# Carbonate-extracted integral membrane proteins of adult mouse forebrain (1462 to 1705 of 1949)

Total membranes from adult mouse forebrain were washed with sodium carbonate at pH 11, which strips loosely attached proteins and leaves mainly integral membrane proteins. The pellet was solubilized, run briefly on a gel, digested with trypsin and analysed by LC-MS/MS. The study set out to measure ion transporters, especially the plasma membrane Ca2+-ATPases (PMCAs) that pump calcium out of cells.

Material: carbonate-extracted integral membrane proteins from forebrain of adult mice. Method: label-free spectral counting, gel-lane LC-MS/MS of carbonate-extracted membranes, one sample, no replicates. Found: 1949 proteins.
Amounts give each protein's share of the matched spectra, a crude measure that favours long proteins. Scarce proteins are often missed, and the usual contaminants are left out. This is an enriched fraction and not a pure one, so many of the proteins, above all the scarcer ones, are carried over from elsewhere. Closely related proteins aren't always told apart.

1462. Receptor-type tyrosine-protein phosphatase gamma (Ptprg) [140 ppm, usual location: membrane]
1463. Secernin-1 (Scrn1) [140 ppm, usual location: cytoplasm]
1464. Protein-L-isoaspartate(D-aspartate) O-methyltransferase (Pcmt1) [140 ppm, usual location: cytoplasm and cytosol]
1465. Holocytochrome c-type synthase (Hccs) [140 ppm, usual location: mitochondrion and membrane]
1466. Argininosuccinate synthase (Ass1) [140 ppm, usual location: cytoplasm and cytosol]
1467. ATP-binding cassette sub-family C member 8 (Abcc8) [140 ppm]
1468. Vesicle-associated membrane protein 1 (Vamp1) [140 ppm, usual location: cytoplasmic vesicle and secretory vesicle]
1469. Voltage-gated potassium channel KCNC1 (Kcnc1) [140 ppm, usual location: cell membrane and cell projection]
1470. A-kinase anchor protein 1, mitochondrial (Akap1) [140 ppm, usual location: mitochondrion and endoplasmic reticulum]
1471. LETM1 domain-containing protein 1 (Letmd1) [140 ppm, usual location: mitochondrion and nucleus]
1472. Leucine-rich repeat-containing protein 73 (Lrrc73) [140 ppm]
1473. GPI-anchor transamidase component GPAA1 (Gpaa1) [140 ppm, usual location: endoplasmic reticulum]
1474. Signal peptidase complex subunit 2 (Spcs2) [140 ppm, usual location: endoplasmic reticulum]
1475. Protein disulfide-isomerase A4 (Pdia4) [140 ppm, usual location: endoplasmic reticulum and melanosome]
1476. Tomoregulin-1 (Tmeff1) [140 ppm, usual location: cell membrane]
1477. Sodium-coupled neutral amino acid symporter 1 (Slc38a1) [140 ppm, usual location: cell membrane]
1478. G protein-activated inward rectifier potassium channel 2 (Kcnj6) [140 ppm, usual location: membrane]
1479. Vesicle-associated membrane protein 7 (Vamp7) [140 ppm, usual location: cytoplasmic vesicle and secretory vesicle membrane]
1480. NADH dehydrogenase [ubiquinone] 1 alpha subcomplex assembly factor 3 (Ndufaf3) [140 ppm, usual location: nucleus and mitochondrion]
1481. Amyloid beta precursor like protein 2 (Cdebp) [140 ppm]
1482. Mitogen-activated protein kinase 3 (Mapk3) [140 ppm, usual location: cytoplasm and nucleus]
1483. Palmitoyl-protein thioesterase 1 (Ppt1) [140 ppm, usual location: lysosome and secreted]
1484. Embigin (Emb) [140 ppm, usual location: cell membrane and synapse]
1485. Protein phosphatase 1H (Ppm1h) [140 ppm, usual location: nucleus and cytoplasm]
1486. GPI-anchor transamidase component PIGT (Pigt) [140 ppm, usual location: endoplasmic reticulum]
1487. Sodium/hydrogen exchanger 7 (Slc9a7) [140 ppm, usual location: Golgi and recycling endosome membrane]
1488. Vacuole membrane protein 1 (Vmp1) [140 ppm, usual location: endoplasmic reticulum and cell membrane]
1489. Ras-related protein Ral-B (Ralb) [140 ppm, usual location: cell membrane and midbody]
1490. Integral membrane protein 2C (Itm2c) [140 ppm, usual location: lysosome and cell membrane]
1491. Adenosine 5'-monophosphoramidase HINT2 (Hint2) [140 ppm, usual location: mitochondrion]
1492. SLIT-ROBO Rho GTPase-activating protein 3 (Srgap3) [140 ppm]
1493. Proteasome subunit alpha type-1 (Psma1) [140 ppm, usual location: cytoplasm and nucleus]
1494. Immunoglobulin superfamily containing leucine-rich repeat protein 2 (Islr2) [140 ppm, usual location: cell membrane]
1495. Endoplasmic reticulum membrane protein complex subunit 7 (Emc7) [140 ppm, usual location: endoplasmic reticulum]
1496. N(G),N(G)-dimethylarginine dimethylaminohydrolase 1 (Ddah1) [140 ppm]
1497. Proteasome subunit alpha type-4 (Psma4) [140 ppm, usual location: cytoplasm and nucleus]
1498. Transmembrane protein 126A (Tmem126a) [140 ppm, usual location: mitochondrion]
1499. Transmembrane emp24 domain-containing protein 2 (Tmed2) [140 ppm, usual location: cytoplasmic vesicle membrane and cytoplasmic vesicle]
1500. Phosphatidylserine synthase (mKIAA0024) [140 ppm]
1501. Actin-related protein 2/3 complex subunit 5-like protein (Arpc5l) [140 ppm, usual location: cytoplasm and cytoskeleton]
1502. Lethal(2) giant larvae protein homolog 1 (Llgl1) [140 ppm, usual location: early endosome membrane and Golgi]
1503. Striatin-4 (Strn4) [140 ppm, usual location: cytoplasm and membrane]
1504. A-kinase anchor protein 7 isoform alpha (Akap7) [140 ppm, usual location: lateral cell membrane]
1505. Sodium- and chloride-dependent glycine transporter 1 (Slc6a9) [140 ppm, usual location: cell membrane]
1506. Solute carrier family 25 member 16 (Slc25a16) [140 ppm, usual location: mitochondrion]
1507. Carbonic anhydrase 14 (Ca14) [140 ppm, usual location: membrane]
1508. 1-acyl-sn-glycerol-3-phosphate acyltransferase alpha (Agpat1) [140 ppm, usual location: endoplasmic reticulum]
1509. Microtubule-associated protein RP/EB family member 3 (Mapre3) [140 ppm, usual location: cytoplasm and cytoskeleton]
1510. Acyl-CoA:lysophosphatidylglycerol acyltransferase 1 (Lpgat1) [140 ppm, usual location: endoplasmic reticulum]
1511. CAP-Gly domain-containing linker protein 3 (Clip3) [140 ppm, usual location: cell membrane and cytoplasm]
1512. Receptor-type tyrosine-protein phosphatase zeta (Ptprz1) [140 ppm, usual location: cell membrane and secreted]
1513. Regulator of G-protein signaling 6 (Rgs6) [140 ppm, usual location: cytoplasm and cytosol]
1514. H(+)/Cl(-) exchange transporter 6 (Clcn6) [140 ppm, usual location: late endosome membrane]
1515. Stathmin-3 (Stmn3) [140 ppm, usual location: Golgi and cell projection]
1516. Talin-2 (Tln2) [140 ppm, usual location: cytoplasm and cell junction]
1517. Interleukin-1 receptor accessory protein-like 1 (Il1rapl1) [140 ppm, usual location: cell membrane and cytoplasm]
1518. Copine-6 (Cpne6) [140 ppm, usual location: cytoplasm and cell membrane]
1519. Ankyrin repeat domain-containing protein 63 (Ankrd63) [140 ppm]
1520. 3-ketodihydrosphingosine reductase (Kdsr) [140 ppm, usual location: endoplasmic reticulum]
1521. Protein-arginine deiminase type-2 (Padi2) [140 ppm, usual location: cytoplasm]
1522. ER membrane protein complex subunit 8 (Emc8) [140 ppm, usual location: endoplasmic reticulum]
1523. cAMP-dependent protein kinase type I-beta regulatory subunit (Prkar1b) [140 ppm, usual location: cell membrane]
1524. Proteasome subunit alpha type-2 (Psma2) [140 ppm, usual location: cytoplasm and nucleus]
1525. Synaptotagmin-5 (Syt5) [140 ppm, usual location: cytoplasmic vesicle and secretory vesicle]
1526. Actin-related protein 2/3 complex subunit 3 (Arpc3) [140 ppm, usual location: cytoplasm and cytoskeleton]
1527. Coxsackievirus and adenovirus receptor homolog (Cxadr) [140 ppm, usual location: cell membrane and basolateral cell membrane]
1528. XK-related protein 4 (Xkr4) [140 ppm, usual location: cell membrane]
1529. Dihydropyrimidinase-related protein 4 (Dpysl4) [140 ppm, usual location: cytoplasm]
1530. GTP-binding protein Di-Ras2 (Diras2) [140 ppm, usual location: cell membrane]
1531. Protein unc-13 homolog A (Unc13a) [140 ppm, usual location: cytoplasm and cell membrane]
1532. Neural cell adhesion molecule L1 (L1) [140 ppm]
1533. Peptidyl-prolyl cis-trans isomerase D (Ppid) [120 ppm, usual location: cytoplasm and nucleus]
1534. Cytochrome c oxidase subunit 7C, mitochondrial (Cox7c) [120 ppm, usual location: mitochondrion]
1535. Netrin receptor DCC (Dcc) [120 ppm, usual location: membrane]
1536. Sodium-dependent serotonin transporter (Slc6a4) [120 ppm, usual location: cell membrane and endomembrane system]
1537. 3-mercaptopyruvate sulfurtransferase (Mpst) [120 ppm, usual location: cytoplasm and mitochondrion]
1538. Histone H3.2 (H3c2) [120 ppm, usual location: nucleus and chromosome]
1539. Adhesion G-protein coupled receptor G1 (Adgrg1) [120 ppm, usual location: cell membrane and secreted]
1540. Ras-related protein Rap-1A (Rap1a) [120 ppm, usual location: cell membrane and cell junction]
1541. A-type voltage-gated potassium channel KCND3 (Kcnd3) [120 ppm, usual location: cell membrane and sarcolemma]
1542. Neuroligin-1 (Nlgn1) [120 ppm, usual location: cell membrane and postsynaptic density]
1543. Inositol monophosphatase 1 (Impa1) [120 ppm, usual location: cytoplasm]
1544. Serine/threonine-protein phosphatase 2A activator (Ptpa) [120 ppm, usual location: cytoplasm and nucleus]
1545. E3 ubiquitin-protein ligase TRIM9 (Trim9) [120 ppm, usual location: cytoplasm and cell projection]
1546. Fractalkine (Cx3cl1) [120 ppm, usual location: cell membrane and secreted]
1547. cAMP-dependent protein kinase catalytic subunit alpha (Prkaca) [120 ppm, usual location: cytoplasm and cell membrane]
1548. Proline-rich transmembrane protein 1 (Prrt1) [120 ppm, usual location: cell membrane and synapse]
1549. Dolichyl-diphosphooligosaccharide--protein glycosyltransferase subunit TUSC3 (Tusc3) [120 ppm, usual location: endoplasmic reticulum]
1550. Ras-related protein Rab-33A (Rab33a) [120 ppm, usual location: cell membrane]
1551. Regulator of G-protein signaling 9 (Rgs9) [120 ppm, usual location: membrane]
1552. Calcium/calmodulin-dependent protein kinase type IV (Camk4) [120 ppm, usual location: cytoplasm and nucleus]
1553. Guanine nucleotide-binding protein G(I)/G(S)/G(O) subunit gamma-4 (Gng4) [120 ppm, usual location: cell membrane]
1554. Ephrin type-B receptor 6 (Ephb6) [120 ppm, usual location: cell membrane and secreted]
1555. Persulfide dioxygenase ETHE1, mitochondrial (Ethe1) [120 ppm, usual location: cytoplasm and nucleus]
1556. Proteasome subunit alpha type-5 (Psma5) [120 ppm, usual location: cytoplasm and nucleus]
1557. Neurabin-2 (Ppp1r9b) [120 ppm, usual location: cytoplasm and cytoskeleton]
1558. Family with sequence similarity 171, member A1 (Fam171a1) [120 ppm]
1559. ArfGAP with dual PH domains 1 (Adap1) [120 ppm]
1560. Leucine-rich repeat transmembrane neuronal protein 3 (Lrrtm3) [120 ppm, usual location: cell membrane and postsynaptic cell membrane]
1561. Tyrosine-protein kinase receptor TYRO3 (Tyro3) [120 ppm, usual location: cell membrane]
1562. Histone H1.0 (H1-0) [120 ppm, usual location: nucleus and chromosome]
1563. Ephrin-B3 (Efnb3) [120 ppm, usual location: membrane]
1564. Sodium channel regulatory subunit beta-3 (Scn3b) [120 ppm, usual location: cell membrane]
1565. Tripeptidyl-peptidase 2 (Tpp2) [120 ppm, usual location: cytoplasm and nucleus]
1566. Netrin-G2 (Ntng2) [120 ppm, usual location: cell membrane]
1567. Protein stum homolog (Stum) [120 ppm, usual location: membrane]
1568. bMERB domain-containing protein 1 (Bmerb1) [120 ppm]
1569. Transmembrane protein 178B (Tmem178b) [120 ppm]
1570. Netrin-G1 (Ntng1) [120 ppm, usual location: cell membrane]
1571. Calsyntenin-1 (Clstn1) [120 ppm, usual location: postsynaptic cell membrane and endoplasmic reticulum]
1572. Tripartite motif-containing protein 2 (Trim2) [120 ppm, usual location: cytoplasm]
1573. Calcineurin B homologous protein 3 (Tesc) [120 ppm, usual location: nucleus and cytoplasm]
1574. Ephrin-B2 (Efnb2) [120 ppm, usual location: cell membrane and cell junction]
1575. Interleukin-1 receptor accessory protein (Il1rap) [120 ppm, usual location: cell membrane and secreted]
1576. Septin (Gm49601) [120 ppm]
1577. Cell death-inducing p53-target protein 1 (Cdip1) [120 ppm, usual location: late endosome membrane and lysosome]
1578. Casein kinase I isoform gamma-1 (Csnk1g1) [120 ppm, usual location: cytoplasm]
1579. Essential MCU regulator, mitochondrial (Smdt1) [120 ppm, usual location: mitochondrion]
1580. PRA1 family protein 2 (Praf2) [120 ppm, usual location: endosome membrane]
1581. Serine/threonine-protein phosphatase PP1-alpha catalytic subunit (Ppp1ca) [120 ppm, usual location: cytoplasm and nucleus]
1582. AP-2 complex subunit sigma (Ap2s1) [120 ppm, usual location: cell membrane and membrane]
1583. Isochorismatase domain-containing protein 2A (Isoc2a) [120 ppm, usual location: cytoplasm and nucleus]
1584. Tripartite motif-containing protein 3 (Trim3) [120 ppm, usual location: cytoplasm and early endosome]
1585. Inositol-trisphosphate 3-kinase A (Itpka) [120 ppm, usual location: cytoplasm and cytoskeleton]
1586. Coiled-coil domain-containing protein 136 (Ccdc136) [120 ppm, usual location: cytoplasmic vesicle and secretory vesicle]
1587. Cyclin-dependent kinase 5 (Cdk5) [120 ppm, usual location: nucleus and cytoplasm]
1588. Synaptic vesicle membrane protein VAT-1 homolog-like (Vat1l) [120 ppm]
1589. Versican core protein (Vcan) [120 ppm, usual location: secreted and extracellular space]
1590. Activin receptor type-1B (Acvr1b) [120 ppm, usual location: cell membrane]
1591. Probable G-protein coupled receptor 162 (Gpr162) [120 ppm, usual location: cell membrane]
1592. Arf-GAP with GTPase, ANK repeat and PH domain-containing protein 3 (Agap3) [120 ppm, usual location: cytoplasm]
1593. ABC-type oligopeptide transporter ABCB9 (Abcb9) [120 ppm, usual location: lysosome]
1594. Acyl-coenzyme A thioesterase THEM4 (Them4) [120 ppm, usual location: cell membrane and cell projection]
1595. Serine/threonine-protein kinase BRSK1 (Brsk1) [120 ppm, usual location: cytoplasm and nucleus]
1596. Serine/threonine-protein phosphatase 5 (Ppp5c) [120 ppm, usual location: nucleus and cytoplasm]
1597. Serine racemase (Srr) [120 ppm]
1598. Dual specificity mitogen-activated protein kinase kinase 4 (Map2k4) [120 ppm, usual location: cytoplasm and nucleus]
1599. Seizure 6-like protein (Sez6l) [120 ppm, usual location: cell membrane and endoplasmic reticulum]
1600. C2 domain-containing protein 5 (C2cd5) [120 ppm, usual location: cytoplasmic vesicle membrane and cytoplasm]
1601. Leucine-rich repeat and fibronectin type-III domain-containing protein 2 (Lrfn2) [120 ppm, usual location: membrane and synapse]
1602. Noelin-2 (Olfm2) [120 ppm, usual location: secreted and synapse]
1603. Centriole, cilia and spindle-associated protein (Ccsap) [120 ppm, usual location: cytoplasm and cytoskeleton]
1604. Ras-related protein Rab-30 (Rab30) [120 ppm, usual location: membrane and Golgi]
1605. Proline-rich protein 7 (Prr7) [120 ppm, usual location: cell membrane and postsynaptic cell membrane]
1606. (3R)-3-hydroxyacyl-CoA dehydrogenase (Hsd17b8) [120 ppm, usual location: mitochondrion]
1607. Lysosome-associated membrane glycoprotein 1 (Lamp1) [120 ppm, usual location: lysosome and endosome membrane]
1608. Probable thioesterase PNKD (Pnkd) [120 ppm, usual location: cell membrane and mitochondrion]
1609. Translocon-associated protein subunit delta (Ssr4) [120 ppm, usual location: endoplasmic reticulum]
1610. Mitochondrial-processing peptidase subunit alpha (Pmpca) [120 ppm, usual location: mitochondrion]
1611. V-type proton ATPase subunit G 1 (Atp6v1g1) [120 ppm, usual location: apical cell membrane]
1612. Stromal interaction molecule 2 (Stim2) [120 ppm, usual location: endoplasmic reticulum]
1613. Core histone macro-H2A.2 (Macroh2a2) [120 ppm, usual location: nucleus and chromosome]
1614. Protein kinase C delta type (Prkcd) [120 ppm, usual location: cytoplasm and perinuclear region]
1615. NAD-dependent malic enzyme, mitochondrial (Me2) [120 ppm, usual location: mitochondrion]
1616. Protein FAM3C (Fam3c) [120 ppm, usual location: secreted and cytoplasmic vesicle]
1617. Galactosylgalactosylxylosylprotein 3-beta-glucuronosyltransferase 3 (B3gat3) [120 ppm, usual location: Golgi]
1618. LIM zinc-binding domain-containing Nebulette (Nebl) [120 ppm, usual location: cytoplasm]
1619. Exocyst complex component 1 (Exoc1) [120 ppm, usual location: midbody and midbody ring]
1620. GPI-anchor transamidase (Pigk) [120 ppm, usual location: endoplasmic reticulum]
1621. PDZ domain-containing protein 8 (Pdzd8) [120 ppm, usual location: endoplasmic reticulum]
1622. Zinc finger protein-like 1 (Zfpl1) [120 ppm, usual location: Golgi]
1623. Large ribosomal subunit protein eL14 (Rpl14) [120 ppm, usual location: cytoplasm]
1624. Sec1 family domain-containing protein 1 (Scfd1) [120 ppm, usual location: cytoplasm and endoplasmic reticulum]
1625. Golgi-resident adenosine 3',5'-bisphosphate 3'-phosphatase (Bpnt2) [120 ppm, usual location: Golgi]
1626. Type 1 phosphatidylinositol 4,5-bisphosphate 4-phosphatase (Pip4p1) [120 ppm, usual location: late endosome membrane and lysosome]
1627. Mitochondrial import inner membrane translocase subunit TIM16 (Pam16) [120 ppm, usual location: mitochondrion]
1628. Syntaxin-17 (Stx17) [120 ppm, usual location: endoplasmic reticulum and smooth endoplasmic reticulum membrane]
1629. Proteasome subunit alpha type-6 (Psma6) [120 ppm, usual location: cytoplasm and nucleus]
1630. Proteasome subunit alpha type-3 (Psma3) [120 ppm, usual location: cytoplasm and nucleus]
1631. Sushi domain-containing protein 2 (Susd2) [120 ppm, usual location: cell membrane]
1632. Acyl-CoA (8-3)-desaturase (Fads1) [120 ppm, usual location: endoplasmic reticulum and mitochondrion]
1633. Bifunctional phosphoribosylaminoimidazole carboxylase/phosphoribosylaminoimidazole succinocarboxamide synthetase (Paics) [120 ppm]
1634. Putative hydrolase DDAH2 (Ddah2) [120 ppm, usual location: cytoplasm and mitochondrion]
1635. Charged multivesicular body protein 4b (Chmp4b) [120 ppm, usual location: cytoplasm and cytosol]
1636. Protein FAM234A (Fam234a) [120 ppm, usual location: membrane]
1637. Hematopoietic progenitor cell antigen CD34 (Cd34) [120 ppm, usual location: membrane]
1638. Lysosome-associated membrane glycoprotein 2 (Lamp2) [120 ppm, usual location: lysosome and endosome membrane]
1639. Signal recognition particle subunit SRP54 (Srp54) [120 ppm, usual location: nucleus and cytoplasm]
1640. Acyl-CoA 6-desaturase (Fads2) [120 ppm, usual location: endoplasmic reticulum]
1641. Phosphatidylinositol-binding clathrin assembly protein (Picalm) [120 ppm, usual location: cell membrane and membrane]
1642. F-box/LRR-repeat protein 20 (Fbxl20) [120 ppm, usual location: cytoplasm]
1643. PALM2-AKAP2 fusion protein (Pakap) [120 ppm, usual location: apical cell membrane]
1644. Mitochondrial fission regulator 1-like (Mtfr1l) [120 ppm, usual location: mitochondrion]
1645. DNA damage-binding protein 1 (Ddb1) [120 ppm, usual location: cytoplasm and nucleus]
1646. 2-hydroxyacylsphingosine 1-beta-galactosyltransferase (Ugt8) [120 ppm, usual location: membrane and endoplasmic reticulum]
1647. Transmembrane protein 120A (Tmem120a) [120 ppm, usual location: cell membrane and nucleus]
1648. ATP-binding cassette sub-family B member 10, mitochondrial (Abcb10) [120 ppm, usual location: mitochondrion]
1649. Mitochondrial import inner membrane translocase subunit TIM14 (Dnajc19) [120 ppm, usual location: mitochondrion]
1650. Small ribosomal subunit protein uS12 (Rps23) [120 ppm, usual location: cytoplasm and cytosol]
1651. Dolichol-phosphate mannosyltransferase subunit 1 (Dpm1) [120 ppm, usual location: endoplasmic reticulum]
1652. Lamina-associated polypeptide 2, isoforms beta/delta/epsilon/gamma (Tmpo) [120 ppm, usual location: nucleus and chromosome]
1653. Alpha-(1,6)-fucosyltransferase (Fut8) [120 ppm, usual location: Golgi]
1654. Succinate dehydrogenase cytochrome b560 subunit, mitochondrial (Sdhc) [120 ppm, usual location: mitochondrion]
1655. Very-long-chain (3R)-3-hydroxyacyl-CoA dehydratase 2 (Hacd2) [120 ppm, usual location: endoplasmic reticulum]
1656. CD9 antigen (Cd9) [120 ppm, usual location: cell membrane and membrane]
1657. Ras-related protein Rab-22A (Rab22a) [120 ppm, usual location: endosome membrane and cell membrane]
1658. Small ribosomal subunit protein uS19 (Rps15) [120 ppm, usual location: cytoplasm]
1659. Complement component receptor 1-like protein (Cr1l) [120 ppm, usual location: membrane]
1660. Protein C-mannosyl-transferase DPY19L1 (Dpy19l1) [120 ppm, usual location: endoplasmic reticulum]
1661. Poly(rC)-binding protein 1 (Pcbp1) [120 ppm, usual location: nucleus and cytoplasm]
1662. Delta-1-pyrroline-5-carboxylate synthase (Aldh18a1) [120 ppm, usual location: mitochondrion]
1663. VIP36-like protein (Lman2l) [120 ppm, usual location: endoplasmic reticulum and Golgi]
1664. Melanoma inhibitory activity protein 2 (Mia2) [120 ppm, usual location: endoplasmic reticulum]
1665. Ras-related protein Rab-8B (Rab8b) [120 ppm, usual location: cell membrane and cytoplasmic vesicle]
1666. NADH dehydrogenase [ubiquinone] 1 beta subcomplex subunit 1 (Ndufb1) [120 ppm, usual location: mitochondrion]
1667. ATP synthase F(0) complex subunit 8 (Mtatp8) [120 ppm, usual location: mitochondrion]
1668. Creatine kinase S-type, mitochondrial (Ckmt2) [120 ppm, usual location: mitochondrion]
1669. Large ribosomal subunit protein eL29 (Rpl29) [120 ppm, usual location: cytoplasm]
1670. ER membrane protein complex subunit 10 (Emc10) [120 ppm, usual location: secreted and endoplasmic reticulum]
1671. Receptor-type tyrosine-protein phosphatase eta (Ptprj) [120 ppm, usual location: cell membrane and cell projection]
1672. Large ribosomal subunit protein uL29 (Rpl35) [120 ppm, usual location: cytoplasm]
1673. Tight junction protein 1 (Tjp1) [120 ppm, usual location: cell membrane and cell junction]
1674. Inorganic pyrophosphatase 2, mitochondrial (Ppa2) [120 ppm, usual location: mitochondrion]
1675. Lysophosphatidylcholine acyltransferase 1 (Lpcat1) [120 ppm, usual location: endoplasmic reticulum and Golgi]
1676. Metal transporter CNNM2 (Cnnm2) [120 ppm, usual location: cell membrane]
1677. Heat shock 70 kDa protein 12B (Hspa12b) [120 ppm]
1678. Endoplasmic reticulum resident protein 29 (Erp29) [120 ppm, usual location: endoplasmic reticulum and melanosome]
1679. Rho-related GTP-binding protein RhoF (Rhof) [120 ppm, usual location: cell membrane and cytoplasm]
1680. Mitochondrial potassium channel (Ccdc51) [120 ppm, usual location: mitochondrion]
1681. Heterogeneous nuclear ribonucleoproteins C1/C2 (Hnrnpc) [120 ppm, usual location: nucleus]
1682. Cell surface glycoprotein MUC18 (Mcam) [120 ppm, usual location: membrane]
1683. NAD(P)H-hydrate epimerase (Naxe) [120 ppm, usual location: mitochondrion and secreted]
1684. Serine/threonine-protein kinase WNK2 (Wnk2) [120 ppm, usual location: cytoplasm and cell membrane]
1685. DnaJ homolog subfamily B member 2 (Dnajb2) [120 ppm, usual location: cytoplasm and nucleus]
1686. Glycine--tRNA ligase (Gars1) [120 ppm, usual location: cytoplasm and mitochondrion]
1687. Mineralization regulator ANKH (Ankh) [120 ppm, usual location: cell membrane]
1688. Palmitoyltransferase ZDHHC17 (Zdhhc17) [120 ppm, usual location: Golgi and cytoplasmic vesicle membrane]
1689. Syntaxin-5 (Stx5) [120 ppm, usual location: endoplasmic reticulum and Golgi]
1690. Mitochondrial adenyl nucleotide antiporter SLC25A24 (Slc25a24) [120 ppm, usual location: mitochondrion]
1691. Charged multivesicular body protein 6 (Chmp6) [120 ppm, usual location: endomembrane system and endosome membrane]
1692. Transcriptional activator protein Pur-alpha (Pura) [120 ppm, usual location: nucleus]
1693. Acid sphingomyelinase-like phosphodiesterase 3b (Smpdl3b) [120 ppm, usual location: secreted and cell membrane]
1694. Ras-related protein Rab-33B (Rab33b) [120 ppm, usual location: Golgi and preautophagosomal structure membrane]
1695. Proteasome subunit beta type-3 (Psmb3) [120 ppm, usual location: cytoplasm and nucleus]
1696. Golgin subfamily A member 7 (Golga7) [120 ppm, usual location: Golgi]
1697. 7-dehydrocholesterol reductase (Dhcr7) [120 ppm, usual location: endoplasmic reticulum]
1698. Beta-hexosaminidase subunit beta (Hexb) [120 ppm, usual location: lysosome and cytoplasmic vesicle]
1699. Peptidyl-tRNA hydrolase 2, mitochondrial (Ptrh2) [120 ppm, usual location: mitochondrion]
1700. Mitochondrial import inner membrane translocase subunit Tim10 B (Timm10b) [120 ppm, usual location: mitochondrion]
1701. 1-acyl-sn-glycerol-3-phosphate acyltransferase epsilon (Agpat5) [120 ppm, usual location: endoplasmic reticulum and nucleus]
1702. Polypeptide N-acetylgalactosaminyltransferase 16 (Galnt16) [120 ppm, usual location: Golgi]
1703. Large ribosomal subunit protein eL34 (Rpl34) [120 ppm, usual location: cytoplasm and cytosol]
1704. GTP:AMP phosphotransferase AK3, mitochondrial (Ak3) [120 ppm, usual location: mitochondrion]
1705. Protein GOLM2 (Golm2) [120 ppm, usual location: membrane]